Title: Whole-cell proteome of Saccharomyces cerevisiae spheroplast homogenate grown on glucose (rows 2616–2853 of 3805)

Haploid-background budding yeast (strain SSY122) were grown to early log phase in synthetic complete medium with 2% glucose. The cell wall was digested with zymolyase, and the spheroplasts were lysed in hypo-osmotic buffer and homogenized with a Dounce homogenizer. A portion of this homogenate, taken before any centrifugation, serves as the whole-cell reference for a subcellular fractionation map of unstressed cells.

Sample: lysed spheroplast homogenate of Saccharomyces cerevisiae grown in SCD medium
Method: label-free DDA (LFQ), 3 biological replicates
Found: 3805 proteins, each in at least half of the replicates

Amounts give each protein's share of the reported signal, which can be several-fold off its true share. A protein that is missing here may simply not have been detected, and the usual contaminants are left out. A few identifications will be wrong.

Syntaxin VAM3 (VAM3) [Q12241]: 20 ppm; 3-methyl-2-oxobutanoate hydroxymethyltransferase (ECM31) [P38122]: 20 ppm; GPI ethanolamine phosphate transferase 3 (GPI13) [Q07830]: 20 ppm; F-box protein MET30 (MET30) [P39014]: 20 ppm; DNA damage-inducible protein 1 (DDI1) [P40087]: 20 ppm; DNA polymerase gamma (MIP1) [P15801]: 20 ppm; Outer spore wall protein 7 (OSW7) [P43611]: 20 ppm; Helicase SEN1 (SEN1) [Q00416]: 20 ppm; Probable metalloreductase AIM14 (AIM14) [P53109]: 19 ppm; SIT4-associating protein SAP155 (SAP155) [P43612]: 19 ppm; DNA repair and recombination protein RDH54 (RDH54) [P38086]: 19 ppm; Type 2A phosphatase activator TIP41 (TIP41) [Q12199]: 19 ppm; DNA repair protein RAD10 (RAD10) [P06838]: 19 ppm, found in 2 of 3; Uncharacterized membrane glycoprotein YNR066C (YNR066C) [P53752]: 19 ppm; Phospholipid-transporting ATPase DNF2 (DNF2) [Q12675]: 19 ppm.
Uncharacterized RNA-binding protein YGR250C (YGR250C) [P53316]: 19 ppm; Protein ECM19 (ECM19) [Q06011]: 19 ppm; THO complex subunit THP2 (THP2) [O13539]: 19 ppm; Nicotinamide mononucleotide adenylyltransferase (POF1) [P25576]: 19 ppm; Mediator of RNA polymerase II transcription subunit 17 (SRB4) [P32569]: 19 ppm; ATP synthase assembly factor FMC1, mitochondrial (FMC1) [P40491]: 19 ppm; SVF1-like protein YDR222W (YDR222W) [Q04925]: 19 ppm; Small ribosomal subunit protein mS41 (FYV4) [P38783]: 19 ppm; DNA topoisomerase 1 (TOP1) [P04786]: 19 ppm; Exocyst complex component EXO70 (EXO70) [P19658]: 19 ppm; Glucosidase 2 subunit beta (GTB1) [Q04924]: 19 ppm; Mitochondrial inner membrane i-AAA protease supercomplex subunit MGR3 (MGR3) [Q04472]: 19 ppm; UBA domain-containing protein RUP1 (RUP1) [Q12242]: 19 ppm; Autophagy-related protein 19 (ATG19) [P35193]: 19 ppm; Uncharacterized protein YER152C (YER152C) [P10356]: 19 ppm.
LAS seventeen-binding protein 5 (LSB5) [P25369]: 19 ppm; 5-formyltetrahydrofolate cyclo-ligase (FAU1) [P40099]: 19 ppm; Diacylglycerol pyrophosphate phosphatase 1 (DPP1) [Q05521]: 19 ppm; SAGA complex subunit SPT20 (SPT20) [P50875]: 19 ppm; Small ribosomal subunit protein uS14m (MRP2) [P10663]: 19 ppm; Transcriptional regulatory protein SDS3 (SDS3) [P40505]: 19 ppm; Protein TMA23 (TMA23) [Q03525]: 19 ppm; Peroxisomal targeting signal receptor (PEX5) [P35056]: 19 ppm; Cytoplasmic tRNA 2-thiolation protein 1 (NCS6) [P53088]: 19 ppm; Exocyst complex component SEC8 (SEC8) [P32855]: 19 ppm; Transcription factor tau 95 kDa subunit (TFC1) [P32367]: 19 ppm; Pre-mRNA-splicing factor 6 (PRP6) [P19735]: 19 ppm; Alpha1-proteinase inhibitor-degradation deficient protein 37 (ADD37) [Q03233]: 19 ppm; Putative pyridoxal reductase (YPR127W) [Q06494]: 19 ppm; Increased rDNA silencing protein 4 (IRS4) [P36115]: 19 ppm.
Phosphatidylglycerol/phosphatidylinositol transfer protein (NPC2) [Q12408]: 19 ppm; Glutamyl-tRNA(Gln) amidotransferase subunit B, mitochondrial (PET112) [P33893]: 19 ppm; Pre-mRNA-splicing factor SNU114 (SNU114) [P36048]: 19 ppm; Mitogen-activated protein kinase KSS1 (KSS1) [P14681]: 19 ppm; Translation machinery-associated protein 10 (TMA10) [Q06177]: 19 ppm; Maintenance of telomere capping protein 2 (MTC2) [P34246]: 19 ppm; Cytokinesis protein 3 (CYK3) [Q07533]: 19 ppm; Peroxisome assembly protein 12 (PEX12) [Q04370]: 19 ppm; YAP1-binding protein 2 (YBP2) [P53169]: 19 ppm; Glucan endo-1,3-beta-D-glucosidase 2 (ACF2) [Q12168]: 19 ppm; Kinesin-like protein CIN8 (CIN8) [P27895]: 19 ppm; Serine/threonine-protein phosphatase 2A activator 1 (RRD1) [P40454]: 19 ppm; Tyrosine--tRNA ligase, mitochondrial (MSY1) [P48527]: 19 ppm; Transcription initiation factor TFIID subunit 1 (TAF1) [P46677]: 19 ppm; Kexin (KEX2) [P13134]: 19 ppm.
Large ribosomal subunit protein bL31m (MRPL36) [P36531]: 19 ppm; Activator of stress genes 1 (ASG1) [P40467]: 19 ppm; Serine/threonine-protein kinase BCK1/SLK1/SSP31 (BCK1) [Q01389]: 19 ppm; HDA1 complex subunit 2 (HDA2) [Q06629]: 19 ppm; General transcription and DNA repair factor IIH subunit SSL1 (SSL1) [Q04673]: 19 ppm; ATPase-stabilizing factor 15 kDa protein (STF2) [P16965]: 19 ppm; Suppressor of disruption of TFIIS (SDT1) [P53078]: 19 ppm; Calcium channel YVC1 (YVC1) [Q12324]: 19 ppm; Target of rapamycin complex 1 subunit KOG1 (KOG1) [P38873]: 19 ppm; Spindle pole body component SPC42 (SPC42) [P36094]: 18 ppm; Vacuolar basic amino acid transporter VSB1 (VSB1) [P53273]: 18 ppm; Probable ATP-dependent RNA helicase DHR2 (DHR2) [P36009]: 18 ppm; Mediator of RNA polymerase II transcription subunit 21 (SRB7) [P47822]: 18 ppm; NAD-dependent histone deacetylase SIR2 (SIR2) [P06700]: 18 ppm; Vacuolar protein sorting-associated protein 30 (VPS30) [Q02948]: 18 ppm.
Protein CSF1 (CSF1) [Q12150]: 18 ppm, found in 2 of 3; Aromatic amino acid aminotransferase 2 (ARO9) [P38840]: 18 ppm; DER1-like family member protein 1 (DFM1) [Q12743]: 18 ppm, found in 2 of 3; Inner membrane mitoribosome receptor MBA1, mitochondrial (MBA1) [P38300]: 18 ppm; Vacuolar protein sorting-associated protein 53 (VPS53) [P47061]: 18 ppm; tRNA 2'-phosphotransferase (TPT1) [Q12272]: 18 ppm; Protein transport protein DSL1 (DSL1) [P53847]: 18 ppm; Spindle pole component BBP1 (BBP1) [Q12365]: 18 ppm, found in 2 of 3; Uncharacterized protein YJR142W (YJR142W) [P47173]: 18 ppm; DNA-directed RNA polymerase III subunit RPC8 (RPC25) [P35718]: 18 ppm; Uncharacterized membrane glycoprotein YNR065C (YNR065C) [P53751]: 18 ppm; Octanoyltransferase, mitochondrial (LIP2) [Q06005]: 18 ppm; Probable family 17 glucosidase SCW10 (SCW10) [Q04951]: 18 ppm; Ribosomal lysine N-methyltransferase 2 (RKM2) [Q03942]: 18 ppm; E3 ubiquitin-protein ligase DMA1 (DMA1) [P38823]: 18 ppm.
Ribonucleotide reductase inhibitor protein SML1 (SML1) [Q04964]: 18 ppm; Origin recognition complex subunit 4 (ORC4) [P54791]: 18 ppm; AP-2 complex subunit beta (APL1) [P27351]: 18 ppm; Serine/threonine-protein kinase PSK2 (PSK2) [Q08217]: 18 ppm; Regulatory protein PHO2 (PHO2) [P07269]: 18 ppm; Vacuolar ATPase assembly integral membrane protein VPH2 (VPH2) [P32341]: 18 ppm; Rab guanine nucleotide exchange factor SEC2 (SEC2) [P17065]: 18 ppm; UBX domain-containing protein 5 (UBX5) [Q06682]: 18 ppm; Tricarboxylate transport protein (CTP1) [P38152]: 18 ppm; Protein transport protein TIP20 (TIP20) [P33891]: 18 ppm; tRNA pseudouridine(38/39) synthase (DEG1) [P31115]: 18 ppm; Dehydrodolichyl diphosphate synthase complex subunit RER2 (RER2) [P35196]: 18 ppm; Uncharacterized protein YLR407W (YLR407W) [Q06070]: 18 ppm; NAD-capped RNA hydrolase NPY1 (NPY1) [P53164]: 18 ppm; Exoribonuclease II, mitochondrial (DSS1) [P39112]: 18 ppm, found in 2 of 3.
Glyoxylate reductase 1 (GOR1) [P53839]: 18 ppm; Cytochrome c oxidase assembly factor 1 (COA1) [P40452]: 18 ppm; Increased recombination centers protein 21 (IRC21) [Q04772]: 18 ppm; Protein MSO1 (MSO1) [P53604]: 18 ppm; Endoribonuclease YSH1 (YSH1) [Q06224]: 18 ppm; Uncharacterized protein YDL157C, mitochondrial (YDL157C) [Q12082]: 18 ppm; Protein interacting with Hsp90 1 (PIH1) [P38768]: 18 ppm; AP-2 complex subunit mu (APM4) [Q99186]: 18 ppm; RNA-binding suppressor of PAS kinase protein 1 (RBS1) [Q05672]: 18 ppm; Methyltransferase OMS1, mitochondrial (OMS1) [Q06668]: 18 ppm; Histidinol-phosphatase (HIS2) [P38635]: 18 ppm; Ubiquitin thioesterase OTU1 (OTU1) [P43558]: 18 ppm; Uncharacterized membrane protein YGR026W (YGR026W) [P53217]: 18 ppm; Vacuolar protein sorting-associated protein 27 (VPS27) [P40343]: 18 ppm; Transgelin (SCP1) [Q08873]: 18 ppm.
Lethal(2) giant larvae protein homolog SRO7 (SRO7) [Q12038]: 18 ppm; Transposon Ty1-H Gag-Pol polyprotein (TY1B-H) [O13535]: 18 ppm; Putative nitroreductase HBN1 (HBN1) [Q96VH4]: 18 ppm; ATP-dependent RNA helicase FAL1 (FAL1) [Q12099]: 18 ppm; Ammonium transporter MEP1 (MEP1/MEP3) [P40260]: 18 ppm; Sugar utilization regulatory protein IMP2 (IMP2') [P32351]: 18 ppm; ADIPOR-like receptor IZH1 (IZH1) [Q03419]: 18 ppm; Transcription regulatory protein SNF6 (SNF6) [P18888]: 18 ppm; 25S rRNA (uridine(2843)-N(3))-methyltransferase (BMT6) [Q12291]: 18 ppm; Invertase 2 (SUC2) [P00724]: 18 ppm; Putative cystathionine gamma-synthase YML082W (YML082W) [Q04533]: 18 ppm; Vacuolar protein sorting-associated protein 45 (VPS45) [P38932]: 18 ppm; SIR4-interacting protein SIF2 (SIF2) [P38262]: 18 ppm; Ubiquitin fusion degradation protein 4 (UFD4) [P33202]: 18 ppm; Ubiquitin ligase-binding protein BUL2 (BUL2) [Q03758]: 18 ppm.
Bud site selection protein RAX1 (RAX1) [Q08760]: 18 ppm; Dolichyl-phosphate-mannose--protein mannosyltransferase 3 (PMT3) [P47190]: 18 ppm; GTP-binding protein GTR1 (GTR1) [Q00582]: 18 ppm; Anaphase-promoting complex subunit 11 (APC11) [Q12157]: 18 ppm; Aspartic proteinase yapsin-7 (YPS7) [Q06325]: 18 ppm; Ceramide synthase subunit LIP1 (LIP1) [Q03579]: 18 ppm; Succinate dehydrogenase assembly factor 3, mitochondrial (SDH7) [Q04401]: 18 ppm; AP-1 complex subunit mu-1-I (APM1) [Q00776]: 18 ppm; Large ribosomal subunit protein mL54 (MRPL37) [P36532]: 18 ppm; Succinate dehydrogenase [ubiquinone] cytochrome b small subunit, mitochondrial (SDH4) [P37298]: 17 ppm; DASH complex subunit DAD3 (DAD3) [P69850]: 17 ppm; Cargo-transport protein YPP1 (YPP1) [P46951]: 17 ppm; Superkiller protein 7 (SKI7) [Q08491]: 17 ppm; Inositol diphosphatase SIW14 (SIW14) [P53965]: 17 ppm; Putative uncharacterized protein YHR045W (YHR045W) [P38775]: 17 ppm.
Transcription initiation factor TFIID subunit 4 (TAF4) [P50105]: 17 ppm; Protein BNI1 (BNI1) [P41832]: 17 ppm; Ubiquitin carboxyl-terminal hydrolase 12 (UBP12) [P39538]: 17 ppm; Condensin complex subunit 2 (BRN1) [P38170]: 17 ppm; Conserved oligomeric Golgi complex subunit 1 (COG1) [P53079]: 17 ppm; Diphthine methyltransferase (RRT2) [P38332]: 17 ppm; DUB-associated factor 1 (DUF1) [Q99247]: 17 ppm; Altered inheritance of mitochondria protein 18, mitochondrial (AIM18) [P38884]: 17 ppm; Chromatin structure-remodeling complex subunit RSC1 (RSC1) [P53236]: 17 ppm; Mitochondrial escape protein 2 (YME2) [P32843]: 17 ppm; Divalent cation/proton antiporter GDT1 (GDT1) [P38301]: 17 ppm; Phosducin-like protein 1 (PLP1) [Q04004]: 17 ppm; E3 ubiquitin-protein ligase UBR1 (UBR1) [P19812]: 17 ppm; Dol-P-Glc:Glc(2)Man(9)GlcNAc(2)-PP-Dol alpha-1,2-glucosyltransferase (DIE2) [P50076]: 17 ppm; Conserved oligomeric Golgi complex subunit 3 (COG3) [P40094]: 17 ppm.
Phosphatidylinositol 4-phosphate 5-kinase MSS4 (MSS4) [P38994]: 17 ppm; Sporulation protein RMD8 (RMD8) [P43620]: 17 ppm; Histone deacetylase HOS3 (HOS3) [Q02959]: 17 ppm; Autophagy-related protein 11 (ATG11) [Q12527]: 17 ppm; Isoleucine--tRNA ligase, mitochondrial (ISM1) [P48526]: 17 ppm; Protein STE12 (STE12) [P13574]: 17 ppm; Zinc-regulated transporter 1 (ZRT1) [P32804]: 17 ppm; Protein SKG6 (SKG6) [P32900]: 17 ppm; CRE-binding bZIP protein SKO1 (SKO1) [Q02100]: 17 ppm; RNA polymerase II subunit A C-terminal domain phosphatase (FCP1) [Q03254]: 17 ppm; N-alpha-acetyltransferase 30 (MAK3) [Q03503]: 17 ppm; Vitamin H transporter (VHT1) [P53241]: 17 ppm; ISWI one complex protein 2 (IOC2) [Q12072]: 17 ppm; Mitofissin (ATG44) [Q2V2P4]: 17 ppm; Phenylalanine--tRNA ligase, mitochondrial (MSF1) [P08425]: 17 ppm.
DASH complex subunit DAM1 (DAM1) [P53267]: 17 ppm; Protein transport protein SEC39 (SEC39) [Q12745]: 17 ppm; Protein AST2 (AST2) [P39945]: 17 ppm; ATP-dependent permease MDL2, mitochondrial (MDL2) [P33311]: 17 ppm; Kinesin-related protein SMY1 (SMY1) [P32364]: 17 ppm; Vacuolar protein sorting-associated protein 9 (VPS9) [P54787]: 17 ppm; Vacuolar-sorting protein SNF8 (SNF8) [Q12483]: 17 ppm, found in 2 of 3; Mediator of RNA polymerase II transcription subunit 18 (SRB5) [P32585]: 17 ppm; Polyamine transporter 2 (TPO2) [P53283]: 17 ppm; Protein SFK1 (SFK1) [P35735]: 17 ppm; Protein SAN1 (SAN1) [P22470]: 17 ppm; Putative uridine kinase DAS2 (DAS2) [Q12084]: 17 ppm; Guanine nucleotide-binding protein alpha-2 subunit (GPA2) [P10823]: 17 ppm; Vacuolar import and degradation protein 22 (VID22) [Q05934]: 17 ppm; Exocyst complex component SEC15 (SEC15) [P22224]: 17 ppm.
UDP-N-acetylglucosamine transferase subunit ALG13 (ALG13) [P53178]: 17 ppm; GPI-anchor transamidase (GPI8) [P49018]: 17 ppm; FAD-linked sulfhydryl oxidase ERV2 (ERV2) [Q12284]: 17 ppm; Holocytochrome-c synthase (CYC3) [P06182]: 17 ppm; Protein kinase C-like 1 (PKC1) [P24583]: 17 ppm; GTP-binding protein GTR2 (GTR2) [P53290]: 17 ppm; Cytidine deaminase (CDD1) [Q06549]: 17 ppm; SVP1-like protein 2 (HSV2) [P50079]: 17 ppm; DNA damage-binding protein CMR1 (CMR1) [Q12510]: 17 ppm; Protein farnesyltransferase/geranylgeranyltransferase type-1 subunit alpha (RAM2) [P29703]: 17 ppm; Uncharacterized vacuolar membrane protein YNL115C (YNL115C) [P53925]: 16 ppm; Geranylgeranyl transferase type-2 subunit beta (BET2) [P20133]: 16 ppm; Ino eighty subunit 3 (IES3) [Q12345]: 16 ppm; Mitochondrial metal transporter 1 (MMT1) [Q03218]: 16 ppm; Barrierpepsin (BAR1) [P12630]: 16 ppm.
Probable GTPase-activating protein GYL1 (GYL1) [Q04322]: 16 ppm; Tyrosine-protein phosphatase-like protein OCA2 (OCA2) [P53949]: 16 ppm; Uncharacterized protein YGL159W (YGL159W) [P53110]: 16 ppm; Ino eighty subunit 1 (IES1) [P43579]: 16 ppm; Peflin (PEF1) [P53238]: 16 ppm; Chitin synthase regulator SKT5 (SKT5) [P34226]: 16 ppm; Exocyst complex component SEC6 (SEC6) [P32844]: 16 ppm; Succinate dehydrogenase assembly factor 2, mitochondrial (SDH5) [Q08230]: 16 ppm; Protein-lysine N-methyltransferase EFM2 (EFM2) [P38347]: 16 ppm; Pre-mRNA-processing protein PRP40 (PRP40) [P33203]: 16 ppm; General transcription and DNA repair factor IIH helicase/translocase subunit XPB/SSL2 (SSL2) [Q00578]: 16 ppm; Vacuolar protein sorting-associated protein 64 (VPS64) [Q03944]: 16 ppm; Serine/threonine-protein kinase DBF20 (DBF20) [P32328]: 16 ppm; Mitotic check point protein BFA1 (BFA1) [P47113]: 16 ppm; Serine/threonine-protein kinase KIN2 (KIN2) [P13186]: 16 ppm.
Protein farnesyltransferase subunit beta (RAM1) [P22007]: 16 ppm; Inner membrane assembly complex subunit 17 (INA17) [Q02888]: 16 ppm; Vacuolar cation-transporting ATPase YPK9 (YPK9) [Q12697]: 16 ppm; Ino eighty subunit 5 (IES5) [P40060]: 16 ppm; GPI ethanolamine phosphate transferase 2 (LAS21) [P40367]: 16 ppm; Actin-regulating kinase PRK1 (PRK1) [P40494]: 16 ppm; RNA-binding protein VTS1 (VTS1) [Q08831]: 16 ppm; DNA mismatch repair protein HSM3 (HSM3) [P38348]: 16 ppm; ADP-ribosylation factor-like protein 3 (ARL3) [Q02804]: 16 ppm; Protein OS-9 homolog (YOS9) [Q99220]: 16 ppm; Pre-mRNA-splicing helicase BRR2 (BRR2) [P32639]: 16 ppm; Transcriptional regulatory protein RXT3 (RXT3) [Q07458]: 16 ppm; Calcium permeable stress-gated cation channel 1 (CSC1) [Q06538]: 16 ppm.